Title: Proximity partners of Zika virus NS4B in human HEK293 cells (BioID) (1 to 176 of 353)

Zika virus NS4B is a multi-pass endoplasmic reticulum membrane protein that contributes to the viral replication complex and to blunting interferon signalling. It was fused to the BirA biotin ligase at either end and expressed on induction in T-REx HEK293 cells. Biotinylated neighbours were captured on streptavidin and compared with negative-control BioID samples.

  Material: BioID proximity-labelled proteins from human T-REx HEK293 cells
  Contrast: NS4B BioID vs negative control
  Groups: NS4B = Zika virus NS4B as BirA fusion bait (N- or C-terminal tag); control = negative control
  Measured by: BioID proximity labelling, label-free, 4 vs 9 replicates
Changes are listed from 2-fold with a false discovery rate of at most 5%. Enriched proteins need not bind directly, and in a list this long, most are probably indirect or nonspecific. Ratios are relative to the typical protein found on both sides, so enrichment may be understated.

Of 9313 proteins tested, 353 were enriched.

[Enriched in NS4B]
Gene name,Protein id,Description,Matched species,Fold,Same direction in
LMAN1,P49257,Protein ERGIC-53,Homo sapiens,95x,4/4
DHRS7,Q9Y394,Dehydrogenase/reductase SDR family member 7,Homo sapiens,79x,4/4
GPAT3,Q53EU6,Glycerol-3-phosphate acyltransferase 3,Homo sapiens,49x,4/4
NDC1,Q9BTX1,Nucleoporin NDC1,Homo sapiens,43x,4/4
ATP6AP1,Q15904,V-type proton ATPase subunit S1,Homo sapiens,40x,4/4
CCDC47,Q96A33,PAT complex subunit CCDC47,Homo sapiens,38x,4/4
ATP6AP2,O75787,Renin receptor,Homo sapiens,34x,4/4
MAGT1,Q9H0U3,Dolichyl-diphosphooligosaccharide--protein glycosyltransferase subunit MAGT1,Homo sapiens,33x,4/4
MOSPD2,Q8NHP6,Motile sperm domain-containing protein 2,Homo sapiens,32x,4/4
POR,P16435,NADPH--cytochrome P450 reductase,Homo sapiens,32x,4/4
STT3B,Q8TCJ2,Dolichyl-diphosphooligosaccharide--protein glycosyltransferase subunit STT3B,Homo sapiens,30x,4/4
HMOX2,P30519,Heme oxygenase 2,Homo sapiens,28x,4/4
PDIA4,P13667,Protein disulfide-isomerase A4,Homo sapiens,27x,4/4
EMC1,Q8N766,ER membrane protein complex subunit 1,Homo sapiens,27x,4/4
CLGN,O14967,Calmegin,Homo sapiens,27x,4/4
ATP13A1,Q9HD20,Endoplasmic reticulum transmembrane helix translocase,Homo sapiens,27x,4/4
EMC7,Q9NPA0,Endoplasmic reticulum membrane protein complex subunit 7,Homo sapiens,26x,4/4
EMC2,Q15006,ER membrane protein complex subunit 2,Homo sapiens,26x,4/4
DNAJC1,Q96KC8,DnaJ homolog subfamily C member 1,Homo sapiens,26x,4/4
UBXN4,Q92575,UBX domain-containing protein 4,Homo sapiens,25x,4/4
PDIA3,P30101,Protein disulfide-isomerase A3,Homo sapiens,25x,4/4
ARL6IP5,O75915,PRA1 family protein 3,Homo sapiens,25x,4/4
SSR1,P43307,Translocon-associated protein subunit alpha,Homo sapiens,24x,4/4
RABL3,Q5HYI8,Rab-like protein 3,Homo sapiens,23x,4/4
VMA21,Q3ZAQ7,Vacuolar ATPase assembly integral membrane protein VMA21,Homo sapiens,23x,4/4
UBE2J1,Q9Y385,Ubiquitin-conjugating enzyme E2 J1,Homo sapiens,21x,4/4
ISOC2,Q96AB3,Isochorismatase domain-containing protein 2,Homo sapiens,21x,4/4
ACACB,O00763,Acetyl-CoA carboxylase 2,Homo sapiens,21x,4/4
CISD2,Q8N5K1,CDGSH iron-sulfur domain-containing protein 2,Homo sapiens,20x,4/4
CLCC1,Q96S66,Chloride channel CLIC-like protein 1,Homo sapiens,20x,4/4
NUP210,Q8TEM1,Nuclear pore membrane glycoprotein 210,Homo sapiens,20x,4/4
UGGT1,Q9NYU2,UDP-glucose:glycoprotein glucosyltransferase 1,Homo sapiens,19x,4/4
GANAB,Q14697,Neutral alpha-glucosidase AB,Homo sapiens,18x,4/4
KTN1,Q86UP2,Kinectin,Homo sapiens,18x,4/4
EIF2AK3,Q9NZJ5,Eukaryotic translation initiation factor 2-alpha kinase 3,Homo sapiens,18x,4/4
VEZT,Q9HBM0,Vezatin,Homo sapiens,17x,4/4
TMEM38B,Q9NVV0,Trimeric intracellular cation channel type B,Homo sapiens,17x,4/4
EMC4,Q5J8M3,ER membrane protein complex subunit 4,Homo sapiens,17x,4/4
PREB,Q9HCU5,Guanine nucleotide-exchange factor SEC12,Homo sapiens,16x,4/4
EMC3,Q9P0I2,ER membrane protein complex subunit 3,Homo sapiens,16x,4/4
MYH10,P35580,Myosin-10,Homo sapiens,16x,4/4
DBT,P11182,"Lipoamide acyltransferase component of branched-chain alpha-keto acid dehydrogenase complex, mitochondrial",Homo sapiens,15x,4/4
GPAT4,Q86UL3,Glycerol-3-phosphate acyltransferase 4,Homo sapiens,15x,4/4
XP_003960484.1,XP_003960484.1,sphingomyelin phosphodiesterase 3,Homo sapiens,15x,4/4
TMX1,Q9H3N1,Thioredoxin-related transmembrane protein 1,Homo sapiens,14x,4/4
OAT,P04181,"Ornithine aminotransferase, mitochondrial",Homo sapiens,14x,4/4
TEX264,Q9Y6I9,Testis-expressed protein 264,Homo sapiens,14x,4/4
FAF2,Q96CS3,FAS-associated factor 2,Homo sapiens,14x,4/4
P03246,P03246,"E1B protein, small T-antigen",Human adenovirus C serotype 5,14x,4/4
SPCS2,Q15005,Signal peptidase complex subunit 2,Homo sapiens,14x,4/4
LNPK,Q9C0E8,Endoplasmic reticulum junction formation protein lunapark,Homo sapiens,14x,4/4
NDUFS3,O75489,"NADH dehydrogenase [ubiquinone] iron-sulfur protein 3, mitochondrial",Homo sapiens,14x,4/4
ACSL3,O95573,Fatty acid CoA ligase Acsl3,Homo sapiens,13x,4/4
STX18,Q9P2W9,Syntaxin-18,Homo sapiens,13x,4/4
CANX,P27824,Calnexin,Homo sapiens,13x,4/4
PDZD8,Q8NEN9,PDZ domain-containing protein 8,Homo sapiens,13x,4/4
AAAS,Q9NRG9,Aladin,Homo sapiens,13x,4/4
GSR,P00390,"Glutathione reductase, mitochondrial",Homo sapiens,13x,4/4
ZMPSTE24,O75844,CAAX prenyl protease 1 homolog,Homo sapiens,13x,4/4
SLC33A1,O00400,Acetyl-coenzyme A transporter 1,Homo sapiens,13x,4/4
EMC8,O43402,ER membrane protein complex subunit 8,Homo sapiens,13x,4/4
SUN1,O94901,SUN domain-containing protein 1,Homo sapiens,12x,4/4
VPS13D,Q5THJ4,Intermembrane lipid transfer protein VPS13D,Homo sapiens,12x,4/4
RPN1,P04843,Dolichyl-diphosphooligosaccharide--protein glycosyltransferase subunit 1,Homo sapiens,12x,4/4
HSP90B1,P14625,Endoplasmin,Homo sapiens,12x,4/4
TXNDC12,O95881,Thioredoxin domain-containing protein 12,Homo sapiens,12x,4/4
DDOST,P39656,Dolichyl-diphosphooligosaccharide--protein glycosyltransferase 48 kDa subunit,Homo sapiens,12x,4/4
UTY,O14607,Histone demethylase UTY,Homo sapiens,12x,4/4
P4HB,P07237,Protein disulfide-isomerase,Homo sapiens,11x,4/4
TOR1AIP1,Q5JTV8,Torsin-1A-interacting protein 1,Homo sapiens,11x,4/4
ATAD3A,Q9NVI7,ATPase family AAA domain-containing protein 3A,Homo sapiens,11x,4/4
AUP1,Q9Y679,Lipid droplet-regulating VLDL assembly factor AUP1,Homo sapiens,11x,4/4
DOLPP1,Q86YN1,Dolichyldiphosphatase 1,Homo sapiens,11x,4/4
LONP1,P36776,"Lon protease homolog, mitochondrial",Homo sapiens,11x,4/4
PSMD13,Q9UNM6,26S proteasome non-ATPase regulatory subunit 13,Homo sapiens,11x,4/4
CKAP4,Q07065,Cytoskeleton-associated protein 4,Homo sapiens,11x,4/4
PANK4,Q9NVE7,4'-phosphopantetheine phosphatase,Homo sapiens,11x,4/4
TMEM43,Q9BTV4,Transmembrane protein 43,Homo sapiens,11x,4/4
TXNDC5,Q8NBS9,Thioredoxin domain-containing protein 5,Homo sapiens,11x,4/4
SOAT1,P35610,Sterol O-acyltransferase 1,Homo sapiens,10x,4/4
LMNB2,Q03252,Lamin-B2,Homo sapiens,10x,4/4
TRIM13,O60858,E3 ubiquitin-protein ligase TRIM13,Homo sapiens,10x,4/4
MCCC1,Q96RQ3,"Methylcrotonoyl-CoA carboxylase subunit alpha, mitochondrial",Homo sapiens,10x,4/4
CAMLG,P49069,Guided entry of tail-anchored proteins factor CAMLG,Homo sapiens,10x,4/4
ERLIN1,O75477,Erlin-1,Homo sapiens,10x,4/4
CSTB,P04080,Cystatin-B,Homo sapiens,10x,4/4
DCAKD,Q8WVC6,Dephospho-CoA kinase domain-containing protein,Homo sapiens,10x,4/4
GPR89A,B7ZAQ6,Golgi pH regulator A,Homo sapiens,10x,4/4
ERLIN2,O94905,Erlin-2,Homo sapiens,10x,4/4
LMF2,Q9BU23,Lipase maturation factor 2,Homo sapiens,9.9x,4/4
TMEM120B,A0PK00,Transmembrane protein 120B,Homo sapiens,9.9x,4/4
LEMD3,Q9Y2U8,Inner nuclear membrane protein Man1,Homo sapiens,9.7x,4/4
PRKCSH,P14314,Glucosidase 2 subunit beta,Homo sapiens,9.5x,4/4
LRPPRC,P42704,"Leucine-rich PPR motif-containing protein, mitochondrial",Homo sapiens,9.5x,4/4
PDE8A,O60658,"High affinity cAMP-specific and IBMX-insensitive 3',5'-cyclic phosphodiesterase 8A",Homo sapiens,9.5x,4/4
TMED10,P49755,Transmembrane emp24 domain-containing protein 10,Homo sapiens,9.4x,4/4
STBD1,O95210,Starch-binding domain-containing protein 1,Homo sapiens,9.4x,4/4
CALR,P27797,Calreticulin,Homo sapiens,9.4x,4/4
UTP15,Q8TED0,U3 small nucleolar RNA-associated protein 15 homolog,Homo sapiens,9.3x,4/4
IKBIP,Q70UQ0,Inhibitor of nuclear factor kappa-B kinase-interacting protein,Homo sapiens,9.3x,4/4
PCCA,P05165,"Propionyl-CoA carboxylase alpha chain, mitochondrial",Homo sapiens,9.2x,4/4
SAMM50,Q9Y512,Sorting and assembly machinery component 50 homolog,Homo sapiens,9.2x,4/4
ATAD1,Q8NBU5,Outer mitochondrial transmembrane helix translocase,Homo sapiens,9.1x,4/4
HADHB,P55084,"Trifunctional enzyme subunit beta, mitochondrial",Homo sapiens,9.1x,4/4
RAB3B,P20337,Ras-related protein Rab-3B,Homo sapiens,9.1x,4/4
COL9A1,P20849,Collagen alpha-1(IX) chain,Homo sapiens,9x,4/4
HM13,Q8TCT9,Signal peptide peptidase,Homo sapiens,9x,4/4
ATP5MG,O75964,"ATP synthase F(0) complex subunit g, mitochondrial",Homo sapiens,9x,4/4
BET1,O15155,BET1 homolog,Homo sapiens,8.9x,4/4
PLD3,Q8IV08,5'-3' exonuclease PLD3,Homo sapiens,8.9x,4/4
CLTC,Q00610,Clathrin heavy chain 1,Homo sapiens,8.9x,4/4
GOSR2,O14653,Golgi SNAP receptor complex member 2,Homo sapiens,8.9x,4/4
YKT6,O15498,Synaptobrevin homolog YKT6,Homo sapiens,8.8x,4/4
RPL18A,Q02543,Large ribosomal subunit protein eL20,Homo sapiens,8.8x,4/4
MCCC2,Q9HCC0,"Methylcrotonoyl-CoA carboxylase beta chain, mitochondrial",Homo sapiens,8.8x,4/4
PIGS,Q96S52,GPI-anchor transamidase component PIGS,Homo sapiens,8.7x,4/4
TAPT1,Q6NXT6,Transmembrane anterior posterior transformation protein 1 homolog,Homo sapiens,8.5x,4/4
GRAMD1A,Q96CP6,Protein Aster-A,Homo sapiens,8.5x,4/4
TMEM209,Q96SK2,Transmembrane protein 209,Homo sapiens,8.5x,4/4
SPCS3,P61009,Signal peptidase complex subunit 3,Homo sapiens,8.4x,4/4
SNAP47,Q5SQN1,Synaptosomal-associated protein 47,Homo sapiens,8.4x,4/4
ANO6,Q4KMQ2,Anoctamin-6,Homo sapiens,8.3x,4/4
STX5,Q13190,Syntaxin-5,Homo sapiens,8.2x,4/4
JPH1,Q9HDC5,Junctophilin-1,Homo sapiens,8.2x,4/4
SAR1B,Q9Y6B6,Small COPII coat GTPase SAR1B,Homo sapiens,8.1x,4/4
LRRC8D,Q7L1W4,Volume-regulated anion channel subunit LRRC8D,Homo sapiens,8.1x,4/4
SEC22B,O75396,Vesicle-trafficking protein SEC22b,Homo sapiens,8x,4/4
HYOU1,Q9Y4L1,Hypoxia up-regulated protein 1,Homo sapiens,8x,4/4
RAB29,O14966,Ras-related protein Rab-7L1,Homo sapiens,8x,4/4
MBOAT7,Q96N66,Membrane-bound acylglycerophosphatidylinositol O-acyltransferase MBOAT7,Homo sapiens,8x,4/4
RPL32,P62910,Large ribosomal subunit protein eL32,Homo sapiens,8x,4/4
VANGL1,Q8TAA9,Vang-like protein 1,Homo sapiens,7.9x,4/4
KDM6B,O15054,Lysine-specific demethylase 6B,Homo sapiens,7.9x,4/4
KDELR1,P24390,ER lumen protein-retaining receptor 1,Homo sapiens,7.9x,4/4
CDKAL1,Q5VV42,Threonylcarbamoyladenosine tRNA methylthiotransferase,Homo sapiens,7.8x,4/4
VKORC1L1,Q8N0U8,Vitamin K epoxide reductase complex subunit 1-like protein 1,Homo sapiens,7.8x,4/4
IMMT,Q16891,MICOS complex subunit MIC60,Homo sapiens,7.8x,4/4
SRPRA,P08240,Signal recognition particle receptor subunit alpha,Homo sapiens,7.8x,4/4
SMPD4,Q9NXE4,Sphingomyelin phosphodiesterase 4,Homo sapiens,7.7x,4/4
SPCS1,Q9Y6A9,Signal peptidase complex subunit 1,Homo sapiens,7.7x,4/4
LRRC59,Q96AG4,Leucine-rich repeat-containing protein 59,Homo sapiens,7.6x,4/4
LETMD1,Q6P1Q0,LETM1 domain-containing protein 1,Homo sapiens,7.6x,4/4
SRP9,P49458,Signal recognition particle 9 kDa protein,Homo sapiens,7.5x,4/4
UBXN8,O00124,UBX domain-containing protein 8,Homo sapiens,7.5x,4/4
IDH2,P48735,"Isocitrate dehydrogenase [NADP], mitochondrial",Homo sapiens,7.5x,4/4
EMC10,Q5UCC4,ER membrane protein complex subunit 10,Homo sapiens,7.5x,4/4
SEC16A,O15027,Protein transport protein Sec16A,Homo sapiens,7.4x,4/4
REEP5,Q00765,Receptor expression-enhancing protein 5,Homo sapiens,7.4x,4/4
PCCB,P05166,"Propionyl-CoA carboxylase beta chain, mitochondrial",Homo sapiens,7.3x,4/4
NDUFS1,P28331,"NADH-ubiquinone oxidoreductase 75 kDa subunit, mitochondrial",Homo sapiens,7.3x,4/4
ITGB1,P05556,Integrin beta-1,Homo sapiens,7.3x,4/4
RPF2,Q9H7B2,Ribosome production factor 2 homolog,Homo sapiens,7.3x,4/4
STIM2,Q9P246,Stromal interaction molecule 2,Homo sapiens,7.2x,4/4
PRPS1,P60891,Ribose-phosphate pyrophosphokinase 1,Homo sapiens,7.2x,4/4
UQCR10,Q9UDW1,Cytochrome b-c1 complex subunit 9,Homo sapiens,7.2x,4/4
ARMC10,Q8N2F6,Armadillo repeat-containing protein 10,Homo sapiens,7.1x,4/4
BHLHE23,Q8NDY6,Class E basic helix-loop-helix protein 23,Homo sapiens,7.1x,4/4
MAD2L1,Q13257,Mitotic spindle assembly checkpoint protein MAD2A,Homo sapiens,7.1x,4/4
NP_001094889.1,NP_001094889.1,zinc finger protein 541,Homo sapiens,7.1x,4/4
NDUFA9,Q16795,"NADH dehydrogenase [ubiquinone] 1 alpha subcomplex subunit 9, mitochondrial",Homo sapiens,7x,4/4
EBP,Q15125,"3-beta-hydroxysteroid-Delta(8),Delta(7)-isomerase",Homo sapiens,7x,4/4
PTGES3,Q15185,Prostaglandin E synthase 3,Homo sapiens,7x,4/4
FKBP8,Q14318,Peptidyl-prolyl cis-trans isomerase FKBP8,Homo sapiens,6.9x,4/4
EPPK1,P58107,Epiplakin,Homo sapiens,6.9x,4/4
PSMD7,P51665,26S proteasome non-ATPase regulatory subunit 7,Homo sapiens,6.9x,4/4
SLC35E1,Q96K37,Solute carrier family 35 member E1,Homo sapiens,6.9x,4/4
RABL2B/RABL2A,Q9UNT1,Rab-like protein 2B,Homo sapiens,6.9x,4/4
SEC11A,P67812,Signal peptidase complex catalytic subunit SEC11A,Homo sapiens,6.9x,4/4
VMP1,Q96GC9,Vacuole membrane protein 1,Homo sapiens,6.8x,4/4

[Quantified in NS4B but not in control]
Symbol,Accession,Protein,Replicates detected
NOMO2/NOMO3,Q5JPE7,BOS complex subunit NOMO2,4/4
VMA12,Q8N511,Vacuolar ATPase assembly protein VMA12,4/4
BNIP1,Q12981,Vesicle transport protein SEC20,4/4
MMGT1,Q8N4V1,ER membrane protein complex subunit 5,4/4
PRDX4,Q13162,Peroxiredoxin-4,4/4
EIF2AK1,Q9BQI3,Eukaryotic translation initiation factor 2-alpha kinase 1,4/4
RETREG1,Q9H6L5,Reticulophagy regulator 1,4/4

Most enriched proteins are ER residents, notably the EMC subunits and the oligosaccharyltransferase subunits STT3B and MAGT1. The ER chaperones and folding enzymes PDIA3, PDIA4, endoplasmin (HSP90B1) and calmegin (CLGN) are also enriched.